== Proteins co-purifying with FLAG-tagged YAP S127A from human umbilical vein endothelial cells ==

Human umbilical vein endothelial cells were transduced with adenovirus encoding FLAG-tagged YAP1 carrying the S127A substitution. This change removes the main LATS-dependent phosphorylation site and favours nuclear, active YAP. Anti-FLAG immunoprecipitates were collected 16 hours after transduction and compared with pull-downs from cells given a GFP control virus. YAP, like its paralogue TAZ, drives transcription mainly by partnering with TEAD family transcription factors.

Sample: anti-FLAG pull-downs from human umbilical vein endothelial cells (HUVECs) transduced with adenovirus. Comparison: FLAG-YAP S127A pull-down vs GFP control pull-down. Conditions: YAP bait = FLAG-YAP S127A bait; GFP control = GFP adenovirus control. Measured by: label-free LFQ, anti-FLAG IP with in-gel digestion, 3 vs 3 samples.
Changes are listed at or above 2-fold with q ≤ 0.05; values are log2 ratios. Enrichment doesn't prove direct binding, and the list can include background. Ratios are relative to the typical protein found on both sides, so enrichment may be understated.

Of 1125 proteins compared, 60 were enriched.

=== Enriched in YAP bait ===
Gene	Description	Log2 ratio	Same direction in	q
AMOTL2	Angiomotin-like protein 2	+15.6	3/3	1e-07
PTPN14	Tyrosine-protein phosphatase non-receptor type 14	+10.8	3/3	0.004
MPDZ	Multiple PDZ domain protein	+8.8	3/3	0.0002
LATS1	Serine/threonine-protein kinase LATS1	+8.6	3/3	0.0001
YAP1	Transcriptional coactivator YAP1	+7.9	3/3	2e-06
WWC2	Protein WWC2	+7.0	3/3	2e-05
YWHAZ	14-3-3 protein zeta/delta	+6.8	3/3	0.002
PARP4	Protein mono-ADP-ribosyltransferase PARP4	+6.6	3/3	9e-05
TTYH3	Protein tweety homolog 3	+6.3	3/3	0.0003
YWHAQ	14-3-3 protein theta	+6.0	3/3	7e-05
NHERF2	Na(+)/H(+) exchange regulatory cofactor NHE-RF2	+5.8	3/3	0.0003
YWHAG	14-3-3 protein gamma	+5.7	3/3	0.0009
WWC3	Protein WWC3	+5.1	3/3	0.01
YWHAE	14-3-3 protein epsilon	+5.1	3/3	1e-05
NF2	Merlin	+5.0	3/3	0.0001
YWHAB	14-3-3 protein beta/alpha	+4.8	3/3	0.002
HSPA1A	Heat shock 70 kDa protein 1A/1B	+3.9	3/3	0.0002
NDFIP1	NEDD4 family-interacting protein 1	+3.5	3/3	0.02
JCAD	Junctional cadherin 5-associated protein	+3.4	3/3	0.005
RPA3	Replication protein A 14 kDa subunit	+3.0	3/3	0.02
TRIOBP	TRIO and F-actin-binding protein	+2.8	3/3	0.004
HSPA8	Heat shock cognate 71 kDa protein	+2.7	3/3	0.0003
HSPH1	Heat shock protein 105 kDa	+2.6	3/3	0.004
LOX	Protein-lysine 6-oxidase	+2.3	3/3	0.003
PDLIM5	PDZ and LIM domain protein 5	+2.2	3/3	0.003
SDCBP	Syntenin-1	+2.1	3/3	0.01
HLA-A/HLA-C	HLA class I histocompatibility antigen, A alpha chain	+2.1	2/2	0.01
HSPA5	Endoplasmic reticulum chaperone BiP	+1.9	3/3	0.004
TJP1	Tight junction protein 1	+1.8	3/3	0.02
CDC20	Cell division cycle protein 20 homolog	+1.8	3/3	0.01
EIF4G1	Eukaryotic translation initiation factor 4 gamma 1	+1.8	3/3	0.005
MYCT1	Myc target protein 1	+1.5	3/3	0.04
WWP2	NEDD4-like E3 ubiquitin-protein ligase WWP2	+1.5	3/3	0.04
CCN2	CCN family member 2	+1.5	3/3	0.004
TRAF4	TNF receptor-associated factor 4	+1.4	3/3	0.004
THBS1	Thrombospondin-1	+1.4	3/3	0.004
ZDHHC13	Palmitoyltransferase ZDHHC13	+1.4	3/3	0.01
SMARCC1	SWI/SNF complex subunit SMARCC1	+1.4	3/3	0.006
FBXW11	F-box/WD repeat-containing protein 11	+1.4	3/3	0.005
PLSCR4	Phospholipid scramblase 4	+1.3	3/3	0.05
TJP2	Tight junction protein 2	+1.3	3/3	0.003
PSMC3	26S proteasome regulatory subunit 6A	+1.2	3/3	0.01
MGARP	Protein MGARP	+1.2	3/3	0.03
KRT7	Keratin, type II cytoskeletal 7	+1.1	3/3	0.02
MAT2A	S-adenosylmethionine synthase isoform type-2	+1.1	3/3	0.02
CAP1	Adenylyl cyclase-associated protein 1	+1.1	3/3	0.02
PPP2R2A	Serine/threonine-protein phosphatase 2A 55 kDa regulatory subunit B alpha isoform	+1.1	3/3	0.04
PSMA1	Proteasome subunit alpha type-1	+1.1	3/3	0.02
LOXL2	Lysyl oxidase homolog 2	+1.1	3/3	0.02
FHL2	Four and a half LIM domains protein 2	+1.0	3/3	0.02

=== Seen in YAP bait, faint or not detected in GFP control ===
Symbol	Description	Replicates detected
LIN7C	Protein lin-7 homolog C	3/3
TEAD4	Transcriptional enhancer factor TEF-3	3/3
TP53BP2	Apoptosis-stimulating of p53 protein 2	3/3
WBP2	WW domain-binding protein 2	3/3
UACA	Uveal autoantigen with coiled-coil domains and ankyrin repeats	3/3
TEAD1/TEAD3	Transcriptional enhancer factor TEF-1	3/3
RASSF8	Ras association domain-containing protein 8	3/3
RAPGEF2	Rap guanine nucleotide exchange factor 2	3/3
AHSA1	Activator of 90 kDa heat shock protein ATPase homolog 1	3/3
CRIM1	Cysteine-rich motor neuron 1 protein	3/3

TEAD transcription factors (TEAD4 and a TEAD1/TEAD3 group) were detected in the YAP pull-downs but not in the GFP controls. Many other enriched proteins are known regulators or binding partners of YAP: angiomotin-like 2, PTPN14, LATS1, merlin (NF2), the WWC proteins, 14-3-3 isoforms, and PPxY-motif proteins such as WBP2 and NDFIP1 that bind YAP's WW domains. The heat-shock chaperones (HSPA1A, HSPA8, HSPH1) probably reflect folding of the overexpressed bait rather than a physiological interaction.